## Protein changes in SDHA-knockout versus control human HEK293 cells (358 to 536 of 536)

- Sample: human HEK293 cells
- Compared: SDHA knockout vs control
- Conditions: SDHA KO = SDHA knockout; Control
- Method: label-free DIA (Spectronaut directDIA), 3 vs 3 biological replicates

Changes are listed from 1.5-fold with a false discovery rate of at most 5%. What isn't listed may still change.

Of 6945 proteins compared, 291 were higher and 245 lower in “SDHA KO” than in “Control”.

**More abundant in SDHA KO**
- ACTA2 Actin, aortic smooth muscle [P62736] | 1.8×, 3/3 agree
- ARHGAP8 Rho GTPase-activating protein 8 [P85298] | 1.8×, 3/3 agree
- CEBPZOS Protein CEBPZOS [A8MTT3] | 1.8×, 3/3 agree
- CUL9 Cullin-9 [Q8IWT3] | 1.8×, 3/3 agree
- SLC27A5 Long-chain fatty acid transport protein 5 [Q9Y2P5] | 1.8×, 3/3 agree
- TMED4 Transmembrane emp24 domain-containing protein 4 [Q7Z7H5] | 1.8×, 3/3 agree
- PGM2L1 Glucose 1,6-bisphosphate synthase [Q6PCE3] | 1.8×, 3/3 agree
- MICAL3 [F-actin]-monooxygenase MICAL3 [Q7RTP6] | 1.8×, 3/3 agree
- BCAT1 Branched-chain-amino-acid aminotransferase, cytosolic [P54687] | 1.8×, 3/3 agree
- NAGLU Alpha-N-acetylglucosaminidase [P54802] | 1.8×, 3/3 agree
- ACTG1 Actin, cytoplasmic 2 [P63261] | 1.8×, 3/3 agree
- TRIP10 Cdc42-interacting protein 4 [Q15642] | 1.7×, 3/3 agree
- GSTZ1 Maleylacetoacetate isomerase [O43708] | 1.7×, 3/3 agree
- ARHGEF2 Rho guanine nucleotide exchange factor 2 [Q92974] | 1.7×, 3/3 agree
- ABLIM1 Actin-binding LIM protein 1 [O14639] | 1.7×, 3/3 agree
- FUT8 Alpha-(1,6)-fucosyltransferase [Q9BYC5] | 1.7×, 3/3 agree
- RNF220 E3 ubiquitin-protein ligase RNF220 [Q5VTB9] | 1.7×, 3/3 agree
- ACADVL Very long-chain specific acyl-CoA dehydrogenase, mitochondrial [P49748] | 1.7×, 3/3 agree
- DHTKD1 2-oxoadipate dehydrogenase complex component E1 [Q96HY7] | 1.7×, 3/3 agree
- ASPM Abnormal spindle-like microcephaly-associated protein [Q8IZT6] | 1.7×, 3/3 agree
- ITGA5 Integrin alpha-5 [P08648] | 1.7×, 3/3 agree
- SLC1A4 Neutral amino acid transporter A [P43007] | 1.7×, 3/3 agree
- AKAP12 A-kinase anchor protein 12 [Q02952] | 1.7×, 3/3 agree
- GTSE1 G2 and S phase-expressed protein 1 [Q9NYZ3] | 1.7×, 3/3 agree
- SLC25A25 Mitochondrial adenyl nucleotide antiporter SLC25A25 [Q6KCM7] | 1.7×, 3/3 agree
- CKMT1A Creatine kinase U-type, mitochondrial [P12532] | 1.7×, 3/3 agree
- CLIP1 CAP-Gly domain-containing linker protein 1 [P30622] | 1.7×, 3/3 agree
- MAPRE3 Microtubule-associated protein RP/EB family member 3 [Q9UPY8] | 1.7×, 3/3 agree
- PSAT1 Phosphoserine aminotransferase [Q9Y617] | 1.7×, 3/3 agree
- NSUN5 28S rRNA (cytosine-C(5))-methyltransferase [Q96P11] | 1.7×, 3/3 agree
- TRIP6 Thyroid receptor-interacting protein 6 [Q15654] | 1.7×, 3/3 agree
- PALM Paralemmin-1 [O75781] | 1.7×, 3/3 agree
- CD109 CD109 antigen [Q6YHK3] | 1.7×, 3/3 agree
- FCGRT IgG receptor FcRn large subunit p51 [P55899] | 1.7×, 3/3 agree
- ECH1 Delta(3,5)-Delta(2,4)-dienoyl-CoA isomerase, mitochondrial [Q13011] | 1.7×, 3/3 agree
- SLC38A7 Sodium-coupled neutral amino acid transporter 7 [Q9NVC3] | 1.7×, 3/3 agree
- PFKP ATP-dependent 6-phosphofructokinase, platelet type [Q01813] | 1.7×, 3/3 agree
- AP1S1 AP-1 complex subunit sigma-1A [P61966] | 1.7×, 3/3 agree
- SPR Sepiapterin reductase [P35270] | 1.7×, 3/3 agree
- LYSMD2 LysM and putative peptidoglycan-binding domain-containing protein 2 [Q8IV50] | 1.7×, 3/3 agree
- DNASE2 Deoxyribonuclease-2-alpha [O00115] | 1.7×, 3/3 agree
- TMEM243 Transmembrane protein 243 [Q9BU79] | 1.7×, 3/3 agree
- SCRN2 Secernin-2 [Q96FV2] | 1.7×, 3/3 agree
- MYO1C Unconventional myosin-Ic [O00159] | 1.7×, 3/3 agree
- NUMBL Numb-like protein [Q9Y6R0] | 1.6×, 3/3 agree
- PYGL Glycogen phosphorylase, liver form [P06737] | 1.6×, 3/3 agree
- HTATIP2 Protein HTATIP2 [Q9BUP3] | 1.6×, 3/3 agree
- PARL Presenilin-associated rhomboid-like protein, mitochondrial [Q9H300] | 1.6×, 3/3 agree
- GALNT3 Polypeptide N-acetylgalactosaminyltransferase 3 [Q14435] | 1.6×, 3/3 agree
- DVL3 Segment polarity protein dishevelled homolog DVL-3 [Q92997] | 1.6×, 3/3 agree
- TMED1 Transmembrane emp24 domain-containing protein 1 [Q13445] | 1.6×, 3/3 agree
- ALG10/ALG10B Dol-P-Glc:Glc(2)Man(9)GlcNAc(2)-PP-Dol alpha-1,2-glucosyltransferase [Q5BKT4] | 1.6×, 3/3 agree
- MYO6 Unconventional myosin-VI [Q9UM54] | 1.6×, 3/3 agree
- SEPTIN8 Septin-8 [Q92599] | 1.6×, 3/3 agree
- UGDH UDP-glucose 6-dehydrogenase [O60701] | 1.6×, 3/3 agree
- TAGLN2 Transgelin-2 [P37802] | 1.6×, 3/3 agree
- SELENOF Selenoprotein F [O60613] | 1.6×, 3/3 agree
- METTL3 N(6)-adenosine-methyltransferase catalytic subunit METTL3 [Q86U44] | 1.6×, 3/3 agree
- MACROD1 ADP-ribose glycohydrolase MACROD1 [Q9BQ69] | 1.6×, 3/3 agree
- RAB2B Ras-related protein Rab-2B [Q8WUD1] | 1.6×, 3/3 agree
- NCAPG2 Condensin-2 complex subunit G2 [Q86XI2] | 1.6×, 3/3 agree
- METTL14 N(6)-adenosine-methyltransferase non-catalytic subunit METTL14 [Q9HCE5] | 1.6×, 3/3 agree
- IDH2 Isocitrate dehydrogenase [NADP], mitochondrial [P48735] | 1.6×, 3/3 agree
- ENPP4 Bis(5'-adenosyl)-triphosphatase ENPP4 [Q9Y6X5] | 1.6×, 3/3 agree
- SEC24D Protein transport protein Sec24D [O94855] | 1.6×, 3/3 agree
- ATL1 Atlastin-1 [Q8WXF7] | 1.6×, 3/3 agree
- NAGA Alpha-N-acetylgalactosaminidase [P17050] | 1.6×, 3/3 agree
- PPT1 Palmitoyl-protein thioesterase 1 [P50897] | 1.6×, 3/3 agree
- ABCB1 ATP-dependent translocase ABCB1 [P08183] | 1.6×, 3/3 agree
- TM9SF1 Transmembrane 9 superfamily member 1 [O15321] | 1.6×, 3/3 agree
- KIF2C Kinesin-like protein KIF2C [Q99661] | 1.6×, 3/3 agree
- COMT Catechol O-methyltransferase [P21964] | 1.6×, 3/3 agree
- PRC1 Protein regulator of cytokinesis 1 [O43663] | 1.6×, 3/3 agree
- CLK3 Dual specificity protein kinase CLK3 [P49761] | 1.6×, 3/3 agree
- MYO18A Unconventional myosin-XVIIIa [Q92614] | 1.6×, 3/3 agree
- IVNS1ABP Influenza virus NS1A-binding protein [Q9Y6Y0] | 1.6×, 3/3 agree
- POTEI POTE ankyrin domain family member I [P0CG38] | 1.6×, 3/3 agree
- RAB3GAP1 Rab3 GTPase-activating protein catalytic subunit [Q15042] | 1.6×, 3/3 agree
- PUS7 Pseudouridylate synthase 7 homolog [Q96PZ0] | 1.6×, 3/3 agree
- HEXA Beta-hexosaminidase subunit alpha [P06865] | 1.6×, 3/3 agree
- CLU Clusterin [P10909] | 1.6×, 3/3 agree
- PBXIP1 Pre-B-cell leukemia transcription factor-interacting protein 1 [Q96AQ6] | 1.6×, 3/3 agree
- BCAP29 B-cell receptor-associated protein 29 [Q9UHQ4] | 1.6×, 3/3 agree
- SH3BP1 SH3 domain-binding protein 1 [Q9Y3L3] | 1.6×, 3/3 agree
- TMOD3 Tropomodulin-3 [Q9NYL9] | 1.6×, 3/3 agree
- LPP Lipoma-preferred partner [Q93052] | 1.6×, 3/3 agree
- SMAD3 Mothers against decapentaplegic homolog 3 [P84022] | 1.5×, 3/3 agree
- EPS8 Epidermal growth factor receptor kinase substrate 8 [Q12929] | 1.5×, 3/3 agree
- SLC7A5 Large neutral amino acids transporter small subunit 1 [Q01650] | 1.5×, 3/3 agree
- RAMAC RNA guanine-N7 methyltransferase activating subunit [Q9BTL3] | 1.5×, 3/3 agree
- SEC23A Protein transport protein Sec23A [Q15436] | 1.5×, 3/3 agree
- UGP2 UTP--glucose-1-phosphate uridylyltransferase [Q16851] | 1.5×, 3/3 agree
- ENAH Protein enabled homolog [Q8N8S7] | 1.5×, 3/3 agree
- RDH11 Retinol dehydrogenase 11 [Q8TC12] | 1.5×, 3/3 agree
- MYL6B Myosin light chain 6B [P14649] | 1.5×, 3/3 agree
- GOLGA5 Golgin subfamily A member 5 [Q8TBA6] | 1.5×, 3/3 agree
- RNF213 E3 ubiquitin-protein ligase RNF213 [Q63HN8] | 1.5×, 3/3 agree
- SLC25A40 Mitochondrial glutathione transporter SLC25A40 [Q8TBP6] | 1.5×, 3/3 agree
- GRIPAP1 GRIP1-associated protein 1 [Q4V328] | 1.5×, 3/3 agree
- RECQL ATP-dependent DNA helicase Q1 [P46063] | 1.5×, 3/3 agree
- LCP1 Plastin-2 [P13796] | 1.5×, 3/3 agree
- PKP3 Plakophilin-3 [Q9Y446] | 1.5×, 3/3 agree
- SUN1 SUN domain-containing protein 1 [O94901] | 1.5×, 3/3 agree
- DCPS m7GpppX diphosphatase [Q96C86] | 1.5×, 3/3 agree

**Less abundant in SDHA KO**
- BTBD2 BTB/POZ domain-containing protein 2 [Q9BX70] | 1.7×, 3/3 agree
- MMAB Corrinoid adenosyltransferase MMAB [Q96EY8] | 1.7×, 3/3 agree
- EGLN1 Egl nine homolog 1 [Q9GZT9] | 1.7×, 3/3 agree
- EARS2 Nondiscriminating glutamyl-tRNA synthetase EARS2, mitochondrial [Q5JPH6] | 1.7×, 3/3 agree
- TMA7B/TMA7 Translation machinery-associated protein 7B [A0A024R1R8] | 1.7×, 3/3 agree
- CD81 CD81 antigen [P60033] | 1.7×, 3/3 agree
- HNRNPDL Heterogeneous nuclear ribonucleoprotein D-like [O14979] | 1.7×, 3/3 agree
- PHRF1 PHD and RING finger domain-containing protein 1 [Q9P1Y6] | 1.7×, 3/3 agree
- KDM2A Lysine-specific demethylase 2A [Q9Y2K7] | 1.7×, 3/3 agree
- NDUFA6 NADH dehydrogenase [ubiquinone] 1 alpha subcomplex subunit 6 [P56556] | 1.7×, 3/3 agree
- BAZ2A Bromodomain adjacent to zinc finger domain protein 2A [Q9UIF9] | 1.7×, 3/3 agree
- METTL17 Ribosome assembly protein METTL17, mitochondrial [Q9H7H0] | 1.7×, 3/3 agree
- COQ8A Atypical kinase COQ8A, mitochondrial [Q8NI60] | 1.7×, 3/3 agree
- PCDH7 Protocadherin-7 [O60245] | 1.7×, 3/3 agree
- GPC1 Glypican-1 [P35052] | 1.7×, 3/3 agree
- CASZ1 Zinc finger protein castor homolog 1 [Q86V15] | 1.7×, 3/3 agree
- STEAP3 Metalloreductase STEAP3 [Q658P3] | 1.6×, 3/3 agree
- SLC39A1 Zinc transporter ZIP1 [Q9NY26] | 1.6×, 3/3 agree
- MRPL3 Large ribosomal subunit protein uL3m [P09001] | 1.6×, 3/3 agree
- MMP15 Matrix metalloproteinase-15 [P51511] | 1.6×, 3/3 agree
- SLC29A1 Equilibrative nucleoside transporter 1 [Q99808] | 1.6×, 3/3 agree
- TRIM24 Transcription intermediary factor 1-alpha [O15164] | 1.6×, 3/3 agree
- CHAF1A Chromatin assembly factor 1 subunit A [Q13111] | 1.6×, 3/3 agree
- FASTKD1 FAST kinase domain-containing protein 1, mitochondrial [Q53R41] | 1.6×, 3/3 agree
- NID1 Nidogen-1 [P14543] | 1.6×, 3/3 agree
- ACSL3 Fatty acid CoA ligase Acsl3 [O95573] | 1.6×, 3/3 agree
- FASTKD5 FAST kinase domain-containing protein 5, mitochondrial [Q7L8L6] | 1.6×, 3/3 agree
- ISCU Iron-sulfur cluster assembly enzyme ISCU [Q9H1K1] | 1.6×, 3/3 agree
- NDUFS2 NADH dehydrogenase [ubiquinone] iron-sulfur protein 2, mitochondrial [O75306] | 1.6×, 3/3 agree
- CDK6 Cyclin-dependent kinase 6 [Q00534] | 1.6×, 3/3 agree
- GLA Alpha-galactosidase A [P06280] | 1.6×, 3/3 agree
- NDUFS7 NADH dehydrogenase [ubiquinone] iron-sulfur protein 7, mitochondrial [O75251] | 1.6×, 3/3 agree
- GPC4 Glypican-4 [O75487] | 1.6×, 3/3 agree
- MRPS30 Large ribosomal subunit protein mL65 [Q9NP92] | 1.6×, 3/3 agree
- BUD31 Protein BUD31 homolog [P41223] | 1.6×, 3/3 agree
- RBIS Ribosomal biogenesis factor [Q8N0T1] | 1.6×, 3/3 agree
- UQCC3 Ubiquinol-cytochrome-c reductase complex assembly factor 3 [Q6UW78] | 1.6×, 3/3 agree
- TTC38 Tetratricopeptide repeat protein 38 [Q5R3I4] | 1.6×, 3/3 agree
- NRCAM Neuronal cell adhesion molecule [Q92823] | 1.6×, 3/3 agree
- C5orf24 UPF0461 protein C5orf24 [Q7Z6I8] | 1.6×, 3/3 agree
- NDUFS8 NADH dehydrogenase [ubiquinone] iron-sulfur protein 8, mitochondrial [O00217] | 1.6×, 3/3 agree
- MRPL28 Large ribosomal subunit protein bL28m [Q13084] | 1.6×, 3/3 agree
- NECTIN1 Nectin-1 [Q15223] | 1.6×, 3/3 agree
- COX7A2L Cytochrome c oxidase subunit 7A2-like, mitochondrial [O14548] | 1.6×, 3/3 agree
- CUSTOS Protein CUSTOS [Q96C57] | 1.6×, 3/3 agree
- NDUFA11 NADH dehydrogenase [ubiquinone] 1 alpha subcomplex subunit 11 [Q86Y39] | 1.6×, 3/3 agree
- MRPL17 Large ribosomal subunit protein bL17m [Q9NRX2] | 1.6×, 3/3 agree
- MRPS26 Small ribosomal subunit protein mS26 [Q9BYN8] | 1.6×, 3/3 agree
- BANF1 Barrier-to-autointegration factor [O75531] | 1.6×, 3/3 agree
- PTPRG Receptor-type tyrosine-protein phosphatase gamma [P23470] | 1.6×, 3/3 agree
- PIK3R2 Phosphatidylinositol 3-kinase regulatory subunit beta [O00459] | 1.5×, 3/3 agree
- RHOA Transforming protein RhoA [P61586] | 1.5×, 3/3 agree
- ACAA1 3-ketoacyl-CoA thiolase, peroxisomal [P09110] | 1.5×, 3/3 agree
- DPY19L3 Protein C-mannosyl-transferase DPY19L3 [Q6ZPD9] | 1.5×, 3/3 agree
- SLC25A1 Tricarboxylate transport protein, mitochondrial [P53007] | 1.5×, 3/3 agree
- CAT Catalase [P04040] | 1.5×, 3/3 agree
- HSPE1 10 kDa heat shock protein, mitochondrial [P61604] | 1.5×, 3/3 agree
- MDN1 Midasin [Q9NU22] | 1.5×, 3/3 agree
- NOA1 Nitric oxide-associated protein 1 [Q8NC60] | 1.5×, 3/3 agree
- ATAD3B ATPase family AAA domain-containing protein 3B [Q5T9A4] | 1.5×, 3/3 agree
- COQ8B Atypical kinase COQ8B, mitochondrial [Q96D53] | 1.5×, 3/3 agree
- GRK6 G protein-coupled receptor kinase 6 [P43250] | 1.5×, 3/3 agree
- NFS1 Cysteine desulfurase [Q9Y697] | 1.5×, 3/3 agree
- COCH Cochlin [O43405] | 1.5×, 3/3 agree
- BAX Apoptosis regulator BAX [Q07812] | 1.5×, 3/3 agree
- PTPRF Receptor-type tyrosine-protein phosphatase F [P10586] | 1.5×, 3/3 agree
- COX5A Cytochrome c oxidase subunit 5A, mitochondrial [P20674] | 1.5×, 3/3 agree
- UNG Uracil-DNA glycosylase [P13051] | 1.5×, 3/3 agree
- BCLAF1 Bcl-2-associated transcription factor 1 [Q9NYF8] | 1.5×, 3/3 agree
- MMTAG2 Multiple myeloma tumor-associated protein 2 [Q9BU76] | 1.5×, 3/3 agree
- PRKAR1A cAMP-dependent protein kinase type I-alpha regulatory subunit [P10644] | 1.5×, 3/3 agree
- EDEM3 ER degradation-enhancing alpha-mannosidase-like protein 3 [Q9BZQ6] | 1.5×, 3/3 agree
- CNNM2 Metal transporter CNNM2 [Q9H8M5] | 1.5×, 3/3 agree
- COIL Coilin [P38432] | 1.5×, 3/3 agree
- PTPRD Receptor-type tyrosine-protein phosphatase delta [P23468] | 1.5×, 3/3 agree